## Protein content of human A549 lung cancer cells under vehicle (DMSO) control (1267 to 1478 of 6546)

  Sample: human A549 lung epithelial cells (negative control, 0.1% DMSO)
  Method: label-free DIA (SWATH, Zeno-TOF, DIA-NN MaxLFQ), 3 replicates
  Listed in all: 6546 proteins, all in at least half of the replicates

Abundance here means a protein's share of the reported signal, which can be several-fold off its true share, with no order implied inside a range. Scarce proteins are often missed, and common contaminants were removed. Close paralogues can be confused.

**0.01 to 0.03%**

  ABHD10
  ABHD14B
  ACACA
  ACP1
  ADPGK
  ADSL
  AGK
  AIP
  AKAP1
  ALDH3B1
  AP1B1
  AP2A1
  ARL1
  ARL6IP1
  ASNS
  ATP6AP1
  BOP1
  CAMK2D
  CCDC47
  CCDC6
  CD2AP
  CD63
  CD81
  CHMP1B
  CKMT1A
  CLCC1
  CLINT1
  CLPTM1
  CMBL
  CNP
  COLGALT1
  COMT
  COPS6
  COX7A2
  CPD
  CPSF7
  CPT1A
  CRK
  CSK
  CTSA
  CUL3
  CYFIP1
  CYP51A1
  DAD1
  DCTN1
  DDAH1
  DDX18
  DDX39A
  DDX42
  DEK
  DENR
  DKC1
  DNAJA3
  DNM1
  DUT
  DYNC1LI1
  DYNLL1
  EGFR
  EIF4A2
  EMC6
  EMC7
  ENAH
  ENO2
  ENOPH1
  EPB41L1
  ERLIN2
  ERMP1
  FADS1
  FAM50A
  FARSA
  FBXO22
  FLNC
  FLOT1
  FTSJ3
  FUBP3
  GALNT1
  GALNT2
  GBA1
  GFUS
  GLYCTK
  GNAI2
  GNAI3
  GNL2
  GOLGA4
  GPD2
  GPS1
  GRSF1
  HAGH
  HERC2
  HLA-A
  HMGCL
  HSDL2
  HUWE1
  IDI1
  IGF2BP2
  IGF2BP3
  IMPA1
  INF2
  KPNA4
  KTN1
  LAMB1
  LAMTOR1
  LIPA
  LSM8
  MAGT1
  MAP2K2
  METAP1
  METAP2
  MIEN1
  MISP
  MKI67
  MOGS
  MRPL19
  MRPL45
  MRPS16
  MRPS9
  MSH6
  MTA2
  MTHFD1L
  MYH14
  MYRF
  NAMPT
  NAPA
  NAT10
  NCEH1
  NDUFA6
  NDUFV1
  NDUFV2
  NEMF
  NHERF1
  NME6
  NOC2L
  NPC2
  NPLOC4
  NRAS
  NUDCD1
  NUP210
  NUP37
  OGDH
  OSTC
  OXSR1
  PBDC1
  PECR
  PES1
  PFDN5
  PHKB
  PIN1
  PLIN3
  POLDIP2
  POLR1C
  PPIF
  PPIG
  PPP2R2A
  PPP3CA
  PRKAR1A
  PRPF40A
  PSMD5
  PTGR2
  PTK2
  PTPA
  PTPN12
  RAB8B
  RAD23A
  RBBP4
  RBM17
  RBM25
  RHEB
  RHOG
  RPA1
  RPA2
  RPL21
  RPL31
  RPS28
  RPS6KA3
  SAMM50
  SAR1B
  SCRN1
  SDCBP
  SEC24C
  SEC62
  SEPTIN10
  SERPINB9
  SF1
  SLC25A10
  SLC27A2
  SLIRP
  SMAD3
  SMC1A
  SMC2
  SMU1
  SNX12
  SNX3
  SPPL2A
  SRP54
  SUGT1
  SYNE1
  SYNGR2
  TIPRL
  TLK1
  TMEM167A
  TMEM43
  TNFAIP2
  TNS3
  TPM2
  TRIP13
  TSPAN4
  UCHL5
  UFC1
  UQCR10
  USP10
  VAMP3
  ZC3HAV1